## PP_3922 (SohB protein, peptidase U7 family) in Pseudomonas putida [Q88G04]

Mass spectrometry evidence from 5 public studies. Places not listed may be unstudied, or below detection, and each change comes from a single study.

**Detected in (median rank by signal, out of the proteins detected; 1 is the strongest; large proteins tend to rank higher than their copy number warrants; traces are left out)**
• cultured cells: #840 of 1800 (5 studies, 710 to 950)

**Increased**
• Pseudomonas putida KT2440 wild-type cells carrying plasmid pTE518; 2 g/L isoprenol vs glucose: 2.4x (n=2)

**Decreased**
• Pseudomonas putida KT2440 engineered strain 2595; 24 h vs 8 h in tubes: 1.8x (n=3)
• Pseudomonas putida KT2440 engineered strain 2595; 48 h vs 8 h in tubes: 2x (n=3)